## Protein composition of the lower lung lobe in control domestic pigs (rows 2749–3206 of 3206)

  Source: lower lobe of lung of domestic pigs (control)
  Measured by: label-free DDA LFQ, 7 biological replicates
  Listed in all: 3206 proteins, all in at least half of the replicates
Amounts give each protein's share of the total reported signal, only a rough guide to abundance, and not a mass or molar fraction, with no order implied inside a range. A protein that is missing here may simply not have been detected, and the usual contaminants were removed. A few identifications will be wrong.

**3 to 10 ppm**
ABCB1 (ATP-binding cassette, sub-family B (MDR/TAP), member 1); ABCC3 (canalicular multispecific organic anion transporter 2); ABHD11 (protein ABHD11 isoform X1); ABHD16A (protein ABHD16A); ABLIM3 (actin-binding LIM protein 3 isoform X13); ACOT7 (cytosolic acyl coenzyme A thioester hydrolase isoform X3); ACSS3 (acyl-CoA synthetase short-chain family member 3, mitochondrial isoform X1); ACTG2 (actin, gamma-enteric smooth muscle); ADGRL2 (adhesion G protein-coupled receptor L2 isoform X23); ADRM1 (proteasomal ubiquitin receptor ADRM1 isoform X2); AFG3L2 (AFG3-like protein 2).
AGFG2 (arf-GAP domain and FG repeat-containing protein 2 isoform X1); AGPAT5 (1-acyl-sn-glycerol-3-phosphate acyltransferase epsilon isoform X1); AIDA (axin interactor, dorsalization-associated protein isoform X1); AKR1C1 (aldo-keto reductase family 1 member C1 isoform X1); AKT1 (RAC-alpha serine/threonine-protein kinase isoform X2); ALDH1B1 (aldehyde dehydrogenase X, mitochondrial); APOBR (apolipoprotein B receptor); AQR (intron-binding protein aquarius isoform X2); ARFGAP1 (ADP-ribosylation factor GTPase-activating protein 1 isoform X7); ARFGAP2 (ADP-ribosylation factor GTPase-activating protein 2); ARG1 (Arginase-1).
ARHGAP27 (rho GTPase-activating protein 27 isoform X1); ARHGEF12 (rho guanine nucleotide exchange factor 12 isoform X2); ARHGEF6 (rho guanine nucleotide exchange factor 6 isoform X12); ARL2 (ADP-ribosylation factor-like protein 2 isoform X2); ASH2L (set1/Ash2 histone methyltransferase complex subunit ASH2); ASPA (Aspartoacylase); ATAD1 (ATPase family AAA domain-containing protein 1 isoform X1); ATG7 (ubiquitin-like modifier-activating enzyme ATG7 isoform X1); ATL2 (atlastin-2 isoform X7); ATXN10 (ataxin-10 isoform X1); ATXN3 (ataxin-3 isoform X1).
AUH (methylglutaconyl-CoA hydratase, mitochondrial isoform X2); B3GLCT (beta-1,3-glucosyltransferase isoform X1); BAG2 (BAG family molecular chaperone regulator 2 isoform X1); BAIAP2 (brain-specific angiogenesis inhibitor 1-associated protein 2 isoform X11); BCKDK (3-methyl-2-oxobutanoate dehydrogenase kinase, mitochondrial); BLOC1S1 (biogenesis of lysosome-related organelles complex 1 subunit 1); BROX (BRO1 domain-containing protein BROX); BUD31 (protein BUD31 homolog); BZW2 (basic leucine zipper and W2 domain-containing protein 2 isoform X2); C14H1orf198 (uncharacterized protein C1orf198 homolog); C1H15orf48 (normal mucosa of esophagus-specific gene 1 protein).
C2H11orf96 (uncharacterized protein C11orf96 homolog, partial); C4BPB (C4b-binding protein beta chain); C5H12orf57 (protein C10); C9H11orf54 (ester hydrolase C11orf54 homolog isoform X1); CA8 (carbonic anhydrase-related protein); CAB39L (calcium-binding protein 39-like isoform X2); CAMK1 (calcium/calmodulin-dependent protein kinase type 1); CASP10 (caspase-10 isoform X1); CBFB (core-binding factor subunit beta isoform X4); CBL (E3 ubiquitin-protein ligase CBL isoform X1); CCDC6 (coiled-coil domain-containing protein 6).
CD34 (hematopoietic progenitor cell antigen CD34 precursor); CD48 (CD48 antigen precursor); CD58 (lymphocyte function-associated antigen 3 precursor); CDK11B (cyclin-dependent kinase 11B isoform X3); CDK5 (cyclin-dependent-like kinase 5); CDKN2AIP (CDKN2A-interacting protein isoform X1); CEBPB (CCAAT/enhancer-binding protein beta); CERT1 (collagen type IV alpha-3-binding protein); CHKB (choline/ethanolamine kinase); CHMP1A (charged multivesicular body protein 1a); CHMP3 (charged multivesicular body protein 3 isoform X1).
CHMP6 (charged multivesicular body protein 6); CIAO2B (mitotic spindle-associated MMXD complex subunit MIP18); CKM (Creatine kinase M-type); CKMT1 (Creatine kinase U-type, mitochondrial); CNOT3 (CCR4-NOT transcription complex subunit 3 isoform X4); CNPY4 (protein canopy homolog 4); COASY (Bifunctional coenzyme A synthase); COG3 (conserved oligomeric Golgi complex subunit 3); COMMD1 (COMM domain-containing protein 1 isoform X2); COMMD10 (COMM domain-containing protein 10); COMMD4 (COMM domain-containing protein 4).
COMMD8 (COMM domain-containing protein 8 isoform X3); COMTD1 (catechol O-methyltransferase domain-containing protein 1); CPOX (oxygen-dependent coproporphyrinogen-III oxidase, mitochondrial); CPSF1 (cleavage and polyadenylation specificity factor subunit 1); CRAT (carnitine O-acetyltransferase isoform X1); CREB1 (cyclic AMP-responsive element-binding protein 1 isoform X1); CRELD2 (cysteine-rich with EGF-like domain protein 2); CRISP3 (cysteine-rich secretory protein 3); CRTAP (cartilage-associated protein); CRYZL1 (quinone oxidoreductase-like protein 1); CSNK2A2 (casein kinase II subunit alpha isoform X1).
CSTF3 (cleavage stimulation factor subunit 3); CTNNBL1 (beta-catenin-like protein 1); CUL1 (cullin-1); CUL4A (cullin-4A); CUX1 (protein CASP isoform X5); DCAF8 (DDB1- and CUL4-associated factor 8 isoform X1); DCLK1 (serine/threonine-protein kinase DCLK1 isoform X1); DCTN5 (Dynactin subunit 5); DENND4C (DENN domain-containing protein 4C isoform X1); DHRS7B (dehydrogenase/reductase SDR family member 7B isoform X2); DIP2B (disco-interacting protein 2 homolog B).
DIS3 (exosome complex exonuclease RRP44 isoform X1); DNAJB2 (dnaJ homolog subfamily B member 2 isoform X6); DNAJB6 (dnaJ homolog subfamily B member 6 isoform X6); DNAJC7 (dnaJ homolog subfamily C member 7); DNAJC9 (dnaJ homolog subfamily C member 9); DNM1 (dynamin-1 isoform X10); DPF2 (zinc finger protein ubi-d4 isoform X3); DPYD (Dihydropyrimidine dehydrogenase [NADP(+)]); DRG2 (developmentally-regulated GTP-binding protein 2); ECHDC2 (enoyl-CoA hydratase domain-containing protein 2, mitochondrial isoform X7); ECI2 (enoyl-CoA delta isomerase 2, mitochondrial).
EEFSEC (selenocysteine-specific elongation factor isoform X2); EFL1 (elongation factor-like GTPase 1); EFR3A (protein EFR3 homolog A isoform X4); EHBP1L1 (EH domain-binding protein 1-like protein 1 isoform X13); EIF2B1 (translation initiation factor eIF-2B subunit alpha); EIF2B2 (translation initiation factor eIF-2B subunit beta isoform X1); EIF2B3 (translation initiation factor eIF-2B subunit gamma isoform X2); ELAC2 (zinc phosphodiesterase ELAC protein 2); ENO2 (gamma-enolase isoform X1); ENPEP (Glutamyl aminopeptidase); EPB41L3 (band 4.1-like protein 3 isoform X34).
ERBIN (erbin isoform X21); ERC1 (ELKS/Rab6-interacting/CAST family member 1 isoform X1); EXOC3 (exocyst complex component 3 isoform X1); FAM107B (protein FAM107B isoform X3); FAM114A2 (protein FAM114A2); FAM162A (protein FAM162A); FBXO7 (F-box only protein 7); FCHO2 (F-BAR domain only protein 2 isoform X3); FEN1 (flap endonuclease 1); FIBP (acidic fibroblast growth factor intracellular-binding protein); FKBP7 (peptidyl-prolyl cis-trans isomerase FKBP7 isoform X2).
FN3KRP (ketosamine-3-kinase); FPGT (fucose-1-phosphate guanylyltransferase); FSTL1 (follistatin-related protein 1 isoform X1); FTO (alpha-ketoglutarate-dependent dioxygenase FTO); FUCA1 (tissue alpha-L-fucosidase precursor); GABARAP (gamma-aminobutyric acid receptor-associated protein); GABPA (GA-binding protein alpha chain isoform X2); GALT (galactose-1-phosphate uridylyltransferase isoform X1); GATD1 (Parkinson disease 7 domain-containing protein 1 isoform X5); GBF1 (Golgi-specific brefeldin A-resistance guanine nucleotide exchange factor 1); GCA (grancalcin isoform X2).
GCSH (glycine cleavage system H protein, mitochondrial); GEMIN5 (gem-associated protein 5 isoform X4); GGA3 (ADP-ribosylation factor-binding protein GGA3); GID8 (glucose-induced degradation protein 8 homolog isoform X2); GIGYF2 (GRB10-interacting GYF protein 2 isoform X3); GK (glycerol kinase isoform X9); GLRX5 (glutaredoxin-related protein 5, mitochondrial); GLUL (Glutamine synthetase); GNG2 (guanine nucleotide-binding protein G(I)/G(S)/G(O) subunit gamma-2); GNL1 (guanine nucleotide-binding protein-like 1); GNPNAT1 (glucosamine 6-phosphate N-acetyltransferase isoform X1).
GOLM1 (Golgi membrane protein 1 isoform X2); GON7 (EKC/KEOPS complex subunit GON7); GRPEL1 (grpE protein homolog 1, mitochondrial); GSTA4 (glutathione S-transferase A4 isoform X1); GTPBP1 (GTP-binding protein 1 isoform X1); GUCY1A1 (guanylate cyclase soluble subunit alpha-3 isoform X1); GULP1 (PTB domain-containing engulfment adapter protein 1 isoform X8); GVIN1 (interferon-induced very large GTPase 1); HAT1 (histone acetyltransferase type B catalytic subunit); HCK (tyrosine-protein kinase HCK isoform X2); HDAC7 (histone deacetylase 7).
HECTD3 (E3 ubiquitin-protein ligase HECTD3); HIKESHI (protein Hikeshi); HNRNPLL (heterogeneous nuclear ribonucleoprotein L-like isoform X3); HOGA1 (4-hydroxy-2-oxoglutarate aldolase, mitochondrial); HOMER3 (homer protein homolog 3 isoform X1); HSDL1 (inactive hydroxysteroid dehydrogenase-like protein 1 isoform X1); HSPA12A (heat shock 70 kDa protein 12A isoform X5); HSPA2 (heat shock-related 70 kDa protein 2); HYAL2 (hyaluronidase-2 isoform X1); IBA57 (putative transferase CAF17, mitochondrial); IFI35 (interferon-induced 35 kDa protein).
IK (protein Red); IPO4 (importin-4); IRAK4 (interleukin-1 receptor-associated kinase 4); ISLR (immunoglobulin superfamily containing leucine-rich repeat protein isoform X3); ISOC2 (isochorismatase domain-containing protein 2 isoform X1); ITGA2 (integrin alpha-2 precursor); ITGA7 (integrin alpha-7); ITM2B (Integral membrane protein 2B); ITPR1 (inositol 1,4,5-trisphosphate receptor type 1 isoform X7); ITSN2 (intersectin-2 isoform X2); JAK1 (tyrosine-protein kinase JAK1).
KCNAB2 (voltage-gated potassium channel subunit beta-2 isoform X4); LACTB2 (endoribonuclease LACTB2); LAGE3 (EKC/KEOPS complex subunit LAGE3); LARP1 (la-related protein 1); LBH (protein LBH isoform X2); LMF2 (lipase maturation factor 2); LOC100512341 (AP2-associated protein kinase 1); LOC100514282 (prolyl-tRNA synthetase associated domain-containing protein 1); LOC100518575 (cytochrome c oxidase assembly factor 3 homolog, mitochondrial); LOC100739365 (protein NipSnap homolog 3A-like isoform X2); LOC110258310 (hibernation-associated plasma protein HP-27-like).
LOC733579 (tripartite motif protein TRIM5); LOX (protein-lysine 6-oxidase precursor); LRRC40 (leucine-rich repeat-containing protein 40); LRSAM1 (E3 ubiquitin-protein ligase LRSAM1 isoform X1); LSM1 (U6 snRNA-associated Sm-like protein LSm1); LSM14A (protein LSM14 homolog A); MAB21L4 (uncharacterized protein C2orf54 homolog); MAL2 (protein MAL2); MAP1LC3A (microtubule-associated proteins 1A/1B light chain 3A); MAP7D1 (MAP7 domain-containing protein 1 isoform X6); MBLAC1 (metallo-beta-lactamase domain-containing protein 1).
MBOAT7 (lysophospholipid acyltransferase 7 isoform X1); MCM7 (DNA replication licensing factor MCM7 isoform X1); ME1 (NADP-dependent malic enzyme); MECR (enoyl- reductase, mitochondrial isoform X1); MEIS1 (homeobox protein Meis1 isoform X1); MFF (mitochondrial fission factor); MINDY1 (ubiquitin carboxyl-terminal hydrolase MINDY-1 isoform X1); MON2 (protein MON2 homolog isoform X4); MPC2 (mitochondrial pyruvate carrier 2); MPDU1 (mannose-P-dolichol utilization defect 1 protein); MPP7 (MAGUK p55 subfamily member 7 isoform X4).
MRE11 (double-strand break repair protein MRE11); MSH2 (DNA mismatch repair protein Msh2); MSI2 (RNA-binding protein Musashi homolog 2 isoform X11); MSRA (mitochondrial peptide methionine sulfoxide reductase isoform X11); MT-ND4 (NADH-ubiquinone oxidoreductase chain 4); MTFR1L (mitochondrial fission regulator 1-like isoform X2); MTOR (serine/threonine-protein kinase mTOR); MYEF2 (myelin expression factor 2 isoform X1); NAA50 (N-alpha-acetyltransferase 50 isoform X1); NADK2 (NAD kinase 2, mitochondrial isoform X2); NCAM1 (neural cell adhesion molecule 1 isoform X1).
NDUFA6 (NADH dehydrogenase 1 alpha subcomplex subunit 6); NDUFC2 (NADH dehydrogenase 1 subunit C2); NECAP1 (adaptin ear-binding coat-associated protein 1 isoform X2); NEDD4 (E3 ubiquitin-protein ligase NEDD4 isoform X3); NELFB (negative elongation factor B); NFKB2 (nuclear factor NF-kappa-B p100 subunit isoform X4); NFU1 (NFU1 iron-sulfur cluster scaffold homolog, mitochondrial isoform X3); NGLY1 (peptide-N(4)-(N-acetyl-beta-glucosaminyl)asparagine amidase isoform X3); NIT1 (nitrilase homolog 1 isoform X3); NMI (N-myc-interactor); NOVA2 (RNA-binding protein Nova-2).
NRP1 (neuropilin-1 isoform X4); NSDHL (sterol-4-alpha-carboxylate 3-dehydrogenase, decarboxylating isoform X1); NTAN1 (Protein N-terminal asparagine amidohydrolase); NTPCR (cancer-related nucleoside-triphosphatase); NUP50 (nuclear pore complex protein Nup50 isoform X1); NUP85 (nuclear pore complex protein Nup85 isoform X2); NXN (nucleoredoxin); OCLN (occludin isoform X1); OGFR (opioid growth factor receptor); OS9 (protein OS-9); OSBPL9 (oxysterol-binding protein-related protein 9 isoform X6).
P4HA2 (prolyl 4-hydroxylase subunit alpha-2 isoform X2); PABPC4 (polyadenylate-binding protein 4 isoform X11); PACS1 (phosphofurin acidic cluster sorting protein 1); PACSIN3 (protein kinase C and casein kinase substrate in neurons protein 3); PADI2 (protein-arginine deiminase type-2 isoform X2); PALS1 (MAGUK p55 subfamily member 5 isoform X2); PAPSS2 (bifunctional 3-phosphoadenosine 5-phosphosulfate synthase 2 isoform X3); PARVB (beta-parvin); PARVG (gamma-parvin isoform X3); PDLIM4 (PDZ and LIM domain protein 4 isoform X1); PDP1 (pyruvate dehyrogenase phosphatase catalytic subunit 1 isoform X4).
PELP1 (proline-, glutamic acid- and leucine-rich protein 1); PFDN4 (prefoldin subunit 4); PGPEP1 (pyroglutamyl-peptidase 1 isoform X2); PHF5A (PHD finger-like domain-containing protein 5A isoform X2); PIP4K2B (phosphatidylinositol 5-phosphate 4-kinase type-2 beta); PLCB1 (1-phosphatidylinositol 4,5-bisphosphate phosphodiesterase beta-1 isoform X3); PLCG1 (1-phosphatidylinositol 4,5-bisphosphate phosphodiesterase gamma-1 isoform X4); PLD4 (phospholipase D4 isoform X7); PLEKHF2 (pleckstrin homology domain-containing family F member 2); PLSCR3 (phospholipid scramblase 3); POGLUT1 (protein O-glucosyltransferase 1 isoform X2).
POGLUT2 (KDEL motif-containing protein 1); POLR2C (DNA-directed RNA polymerase II subunit RPB3); POLR2G (DNA-directed RNA polymerase II subunit RPB7); PPIG (peptidyl-prolyl cis-trans isomerase G); PPM1B (protein phosphatase 1B); PPP1R12C (protein phosphatase 1 regulatory subunit 12C isoform X3); PPP1R21 (protein phosphatase 1 regulatory subunit 21 isoform X1); PPP2R1B (serine/threonine-protein phosphatase 2A 65 kDa regulatory subunit A beta isoform isoform X3); PPP2R5C (serine/threonine-protein phosphatase 2A 56 kDa regulatory subunit gamma isoform isoform X2); PPP4R3A (serine/threonine-protein phosphatase 4 regulatory subunit 3A isoform X4); PREB (prolactin regulatory element-binding protein).
PRKAB1 (5-AMP-activated protein kinase subunit beta-1); PRKCA (protein kinase C alpha type); PRKRA (interferon-inducible double-stranded RNA-dependent protein kinase activator A); PRPF38B (pre-mRNA-splicing factor 38B); PRRC2C (protein PRRC2C isoform X1); PRUNE1 (protein prune homolog isoform X3); PSTPIP2 (proline-serine-threonine phosphatase-interacting protein 2); PTGFRN (prostaglandin F2 receptor negative regulator); PTP4A2 (protein tyrosine phosphatase type IVA 2 isoform X1); PTPN9 (tyrosine-protein phosphatase non-receptor type 9 isoform X2); PTRH2 (peptidyl-tRNA hydrolase 2, mitochondrial).
PTRHD1 (putative peptidyl-tRNA hydrolase PTRHD1); PTS (6-pyruvoyl tetrahydrobiopterin synthase isoform X2); QRICH1 (glutamine-rich protein 1); RAB27B (ras-related protein Rab-27B); RAB4B (ras-related protein Rab-4B); RAB8B (ras-related protein Rab-8B); RABEP1 (rab GTPase-binding effector protein 1 isoform X7); RAD50 (DNA repair protein RAD50); RALGAPB (ral GTPase-activating protein subunit beta isoform X7); RARRES2 (retinoic acid receptor responder protein 2 isoform X1); RBKS (ribokinase isoform X2).
RBM22 (pre-mRNA-splicing factor RBM22 isoform X2); REM1 (GTP-binding protein REM 1); RHEB (GTP-binding protein Rheb); RHOB (rho-related GTP-binding protein RhoB isoform X1); RILPL1 (RILP-like protein 1 isoform X4); RING1 (E3 ubiquitin-protein ligase RING1); RIPOR1 (protein FAM65A isoform X5); RPL14 (Large ribosomal subunit protein eL14); RPS23 (Small ribosomal subunit protein uS12); SCLY (selenocysteine lyase isoform X2); SCRN3 (secernin-3 isoform X3).
SCYL2 (SCY1-like protein 2 isoform X4); SEC61G (protein transport protein Sec61 subunit gamma); SELENOH (selenoprotein H); SERPINA5 (plasma serine protease inhibitor); SERPINE1 (Plasminogen activator inhibitor 1); SETD3 (histone-lysine N-methyltransferase setd3 isoform X2); SETD7 (histone-lysine N-methyltransferase SETD7 isoform X3); SH3BGRL2 (SH3 domain-binding glutamic acid-rich-like protein 2 isoform X2); SH3D19 (SH3 domain-containing protein 19 isoform X8); SHMT1 (serine hydroxymethyltransferase, cytosolic); SHROOM2 (protein Shroom2 isoform X3).
SKAP2 (src kinase-associated phosphoprotein 2 isoform X2); SKIC3 (tetratricopeptide repeat protein 37 isoform X1); SLAIN2 (SLAIN motif-containing protein 2 isoform X2); SLC25A22 (mitochondrial glutamate carrier 1); SLC44A1 (choline transporter-like protein 1 isoform X3); SMAD4 (Mothers against decapentaplegic homolog 4); SMARCB1 (SWI/SNF-related matrix-associated actin-dependent regulator of chromatin subfamily B member 1 isoform X1); SMCHD1 (structural maintenance of chromosomes flexible hinge domain-containing protein 1 isoform X1); SMNDC1 (survival of motor neuron-related-splicing factor 30); SNAP29 (synaptosomal-associated protein 29); SNX8 (sorting nexin-8 isoform X2).
SPART (spartin); SPTLC2 (serine palmitoyltransferase 2); SRGAP2 (SLIT-ROBO Rho GTPase-activating protein 2 isoform X9); SRPRA (signal recognition particle receptor subunit alpha isoform X2); STAM2 (signal transducing adapter molecule 2 isoform X1); STRIP1 (striatin-interacting protein 1); STX11 (syntaxin-11 isoform X1); STX6 (syntaxin-6); SULT1E1 (estrogen sulfotransferase); SUN1 (SUN domain-containing protein 1); SYNGR2 (synaptogyrin-2).
TATDN1 (putative deoxyribonuclease TATDN1); TBC1D15 (TBC1 domain family member 15 isoform X2); TBC1D17 (TBC1 domain family member 17 isoform X2); TBC1D5 (TBC1 domain family member 5 isoform X2); TBCC (tubulin-specific chaperone C); TBCE (tubulin-specific chaperone E isoform X2); TCN1 (transcobalamin-1 isoform X2); TCOF1 (treacle protein); TFCP2 (alpha-globin transcription factor CP2 isoform X3); TFRC (Transferrin receptor protein 1); THOC2 (THO complex subunit 2 isoform X8).
THUMPD1 (THUMP domain-containing protein 1); TIMM44 (mitochondrial import inner membrane translocase subunit TIM44); TIMM9 (mitochondrial import inner membrane translocase subunit Tim9); TMBIM6 (Bax inhibitor 1); TMED4 (transmembrane emp24 domain-containing protein 4 isoform X2); TMLHE (trimethyllysine dioxygenase, mitochondrial isoform X1); TNPO2 (transportin-2 isoform X4); TOMM40 (mitochondrial import receptor subunit TOM40 homolog); TRADD (tumor necrosis factor receptor type 1-associated DEATH domain protein); TRAPPC2 (Trafficking protein particle complex subunit 2); TRIM47 (tripartite motif-containing protein 47).
TRIR (uncharacterized protein C19orf43 homolog isoform X1); TRNT1 (CCA tRNA nucleotidyltransferase 1, mitochondrial); TSG101 (tumor susceptibility gene 101 protein); UBE2L6 (ubiquitin/ISG15-conjugating enzyme E2 L6); UBE2O ((E3-independent) E2 ubiquitin-conjugating enzyme isoform X2); UBE3A (ubiquitin-protein ligase E3A isoform X3); UBE4A (ubiquitin conjugation factor E4 A); UBFD1 (ubiquitin domain-containing protein UBFD1 isoform X6); UBXN4 (UBX domain-containing protein 4 isoform X1); UCHL5 (Ubiquitin carboxyl-terminal hydrolase isozyme L5); UQCRQ (cytochrome b-c1 complex subunit 8).
USP10 (ubiquitin carboxyl-terminal hydrolase 10 isoform X2); USP24 (ubiquitin carboxyl-terminal hydrolase 24 isoform X3); VAMP2 (vesicle-associated membrane protein 2); VAMP5 (vesicle-associated membrane protein 5); VPS11 (vacuolar protein sorting-associated protein 11 homolog isoform X2); VPS26C (Down syndrome critical region protein 3 isoform X1); VPS33A (vacuolar protein sorting-associated protein 33A); VPS51 (vacuolar protein sorting-associated protein 51 homolog isoform X2); VSIG4 (V-set and immunoglobulin domain-containing protein 4 isoform X3); VTI1B (vesicle transport through interaction with t-SNAREs homolog 1B); WASHC1 (WASH complex subunit 1).
WASHC3 (WASH complex subunit 3 isoform X2); WBP11 (WW domain-binding protein 11); WDFY4 (WD repeat- and FYVE domain-containing protein 4); WDR81 (WD repeat-containing protein 81 isoform X2); WNK1 (serine/threonine-protein kinase WNK1); YLPM1 (YLP motif-containing protein 1); YTHDF2 (YTH domain-containing family protein 2); ZC3H14 (zinc finger CCCH domain-containing protein 14 isoform X4); ZC3H15 (zinc finger CCCH domain-containing protein 15); ZC3HC1 (nuclear-interacting partner of ALK isoform X2); ZCCHC8 (zinc finger CCHC domain-containing protein 8).
ZMPSTE24 (CAAX prenyl protease 1 homolog isoform X1); ZMYND10 (zinc finger MYND domain-containing protein 10); ZNRD2 (Sjoegren syndrome/scleroderma autoantigen 1); ZRANB2 (Zinc finger Ran-binding domain-containing protein 2); ZW10 (centromere/kinetochore protein zw10 homolog).

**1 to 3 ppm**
AASDHPPT (L-aminoadipate-semialdehyde dehydrogenase-phosphopantetheinyl transferase isoform X2); ARAP3 (arf-GAP with Rho-GAP domain, ANK repeat and PH domain-containing protein 3 isoform X5); ARHGAP24 (rho GTPase-activating protein 24 isoform X4); ARMC8 (armadillo repeat-containing protein 8); CCDC43 (coiled-coil domain-containing protein 43 isoform X1); CDC42EP2 (cdc42 effector protein 2); CHMP7 (charged multivesicular body protein 7); CYGB (cytoglobin isoform X2); D2HGDH (D-2-hydroxyglutarate dehydrogenase, mitochondrial); GTF3C4 (general transcription factor 3C polypeptide 4); KDM1A (lysine-specific histone demethylase 1A isoform X3); KDM3B (lysine-specific demethylase 3B); LOC100519098 (sterile alpha motif domain-containing protein 9 isoform X2); MRPL49 (39S ribosomal protein L49, mitochondrial isoform X1); MTURN (maturin); OGA (protein O-GlcNAcase isoform X1); OSBPL11 (oxysterol-binding protein-related protein 11 isoform X2); PAAF1 (proteasomal ATPase-associated factor 1 isoform X4); PAF1 (RNA polymerase II-associated factor 1 homolog isoform X2); PCYT2 (ethanolamine-phosphate cytidylyltransferase isoform X2); POLB (DNA polymerase beta); PPP3CB (serine/threonine-protein phosphatase 2B catalytic subunit beta isoform isoform X6); PPWD1 (peptidylprolyl isomerase domain and WD repeat-containing protein 1 isoform X2); PSMG1 (proteasome assembly chaperone 1); RAB43 (ras-related protein Rab-43); RMDN3 (regulator of microtubule dynamics protein 3).
RP2 (protein XRP2); SERPINA7 (Thyroxine-binding globulin); SGCE (epsilon-sarcoglycan isoform X7); SMARCC1 (SWI/SNF complex subunit SMARCC1); SNX30 (sorting nexin-30); SPAG7 (sperm-associated antigen 7); STX16 (syntaxin-16 isoform X6); SYDE1 (rho GTPase-activating protein SYDE1); TAB1 (TGF-beta-activated kinase 1 and MAP3K7-binding protein 1 isoform X2); TBC1D1 (TBC1 domain family member 1 isoform X6); TERF2IP (telomeric repeat-binding factor 2-interacting protein 1); TOMM7 (Mitochondrial import receptor subunit TOM7 homolog); TSPAN15 (tetraspanin-15 isoform X3); TUBGCP3 (gamma-tubulin complex component 3); VASN (vasorin isoform X2); VILL (villin-like protein); VPS37C (vacuolar protein sorting-associated protein 37C); VPS52 (vacuolar protein sorting-associated protein 52 homolog isoform X3); ZNFX1 (NFX1-type zinc finger-containing protein 1).

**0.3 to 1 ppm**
FOCAD (focadhesin isoform X4).